Rattus norvegicus Fgb, Fibrinogen beta chain

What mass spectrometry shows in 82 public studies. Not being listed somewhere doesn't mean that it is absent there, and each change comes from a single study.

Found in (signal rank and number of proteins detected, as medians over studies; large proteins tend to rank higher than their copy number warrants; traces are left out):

  skin: no. 16 of 780 (1 study)
  biotube graft: no. 30 of 1600 (1 study)
  blood plasma: no. 15 of 230 (3 studies, 12 to 16)
  blood: no. 46 of 1400 (1 study)
  periodontal ligament: no. 28 of 190 (1 study)
  liver microtissues: no. 67 of 880 (1 study)
  colon: no. 100 of 1800 (1 study)
  lung: no. 190 of 5100 (3 studies, 120 to 190)
  cerebrospinal fluid: no. 88 of 730 (2 studies, 53 to 120)
  left atrium: no. 250 of 5600 (1 study)
  right atrium: no. 280 of 5700 (1 study)
  glomerulus: no. 300 of 6200 (1 study)
  heart primordium: no. 390 of 7200 (1 study)
  prostate: no. 290 of 3900 (1 study)
  left ventricle: no. 340 of 5400 (1 study)
  heart left ventricle: no. 290 of 3300 (5 studies, 260 to 520)
  primitive heart tube: no. 430 of 7100 (1 study)
  right ventricle: no. 330 of 3200 (2 studies, 270 to 390)
  bronchoalveolar lavage fluid: no. 130 of 470 (1 study)
  spleen: no. 310 of 2600 (1 study)
  submandibular gland: no. 470 of 4700 (1 study)
  heart: no. 340 of 2100 (13 studies, middle half 290 to 380)
  ovary: no. 380 of 2400 (1 study)
  saliva: no. 170 of 360 (1 study)
  liver: no. 500 of 3000 (14 studies, middle half 320 to 590)
  neurointermediate lobe of pituitary: no. 810 of 7400 (2 studies, 470 to 1100)
  skeletal muscle: no. 580 of 2600 (2 studies, 520 to 630)
  heart ventricle: no. 540 of 2100 (1 study)
  trigeminal ganglion: no. 920 of 4800 (1 study)
  thymus: no. 870 of 3800 (1 study)
  kidney: no. 900 of 4000 (6 studies, 680 to 1400)
  testis: no. 790 of 3000 (4 studies, 440 to 1600)
  muscle: no. 570 of 1400 (1 study)
  cochlea: no. 760 of 2000 (1 study)
  medial prefrontal cortex: no. 1200 of 4500 (1 study)
  cerebellar white matter: no. 1500 of 4900 (1 study)
  cerebellum molecular layer: no. 1500 of 5100 (1 study)
  nucleus accumbens: no. 1800 of 5900 (2 studies, 1400 to 2200)
  hippocampus: no. 1900 of 5000 (6 studies, 1400 to 4800)
  primary hepatocytes: no. 1300 of 2200 (1 study)
  lateral septum: no. 1800 of 3800 (1 study)
  frontal cortex: no. 2200 of 5800 (2 studies, 1200 to 3200)
  urine: no. 1200 of 1900 (1 study)
  kidney tubules: no. 2300 of 5900 (1 study)
  brain: no. 1600 of 3000 (6 studies, 730 to 2100)
  medial amygdala: no. 2100 of 4500 (1 study)
  spinal cord: no. 3200 of 5500 (4 studies, 910 to 4300)

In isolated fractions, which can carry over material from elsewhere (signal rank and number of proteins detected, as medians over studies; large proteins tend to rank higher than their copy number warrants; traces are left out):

  adrenal cortex, extracellular matrix: no. 7 of 170 (1 study)
  blood plasma, depleted of abundant proteins: no. 22 of 270 (3 studies, 10 to 32)
  primary hepatocytes, culture medium: no. 190 of 720 (1 study)
  right ventricle, mitochondria: no. 530 of 2500 (1 study)
  liver, microsomes: no. 810 of 5400 (1 study)

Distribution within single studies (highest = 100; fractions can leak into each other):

  heart 100, lung 69, spleen 41, liver 29, down to brain 4
  lung 100, kidney 20, skeletal muscle 20, testis 6

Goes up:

  hypoxia-ischemia with placebo vs sham surgery — right brain hemisphere of postnatal day 7 Wistar rat pups — 1.5× (n=12)
  MCAO with 1 day reperfusion vs sham — right cerebral cortex of adult rats — 2.9× (n=4)
  doxorubicin vs saline — hearts of young Sprague-Dawley rats, males and females pooled — 2.1× (n=6)
  4 h after 13.5 min ischemia-reperfusion vs early time point, without preconditioning — left ventricular myocardium of adult male Sprague-Dawley rats — 4.2× (n=8)
  pregnancy (day 18 of gestation) vs non-pregnant — liver of adult female Wistar rats — 1.8× (n=7)
  cryoapplication spinal cord injury site vs intact (15 h) — spinal cord of adult Sprague-Dawley rats — 7.8× (n=2)

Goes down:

  15 days vs day of myocardial infarction, untreated — heart tissue of rats — 2× (n=3)
  ischemic preconditioning vs no preconditioning, 4 h after reperfusion from 13.5 min ischemia — left ventricular myocardium of adult male Sprague-Dawley rats — 3.1× (n=8)
  collagenase (24 h) vs untreated — precision-cut liver slices from adult Wistar rats cultured ex vivo — 4× (n=3)
  collagenase plus benzonase (24 h) vs untreated — precision-cut liver slices from adult Wistar rats cultured ex vivo — 4.1× (n=3)
  750 µM phenobarbital (72 h) vs untreated — rat 3D liver microtissues (spheroids of hepatocytes) — 1.4× (n=4)

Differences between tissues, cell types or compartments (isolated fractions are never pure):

  outer fraction vs inner fraction — decellularized extracellular matrix from adult Sprague-Dawley rat adrenal cortex — 1.9× lower (n=6)
  brain vs liver — Rattus norvegicus — 2.3× lower (n=3)
  kidney vs lung — Rattus norvegicus — 3× lower (n=8, technical repeats)
  tubules vs glomeruli, after ex vivo perifusion — Rattus norvegicus — 18× lower (n=3)
  liver vs brain — Rattus norvegicus — 6.1× higher (n=8, technical repeats)
  lung vs kidney — Rattus norvegicus — 4.6× higher (n=4)
  skeletal muscle vs liver, both fresh frozen — Rattus norvegicus — 4× lower (n=4)
  skeletal muscle vs heart — Rattus norvegicus — 3.8× lower (n=8, technical repeats)
  testis vs liver, both fresh frozen — Rattus norvegicus — 2.2× lower (n=4)
  testis vs kidney — Rattus norvegicus — 3.1× lower (n=4)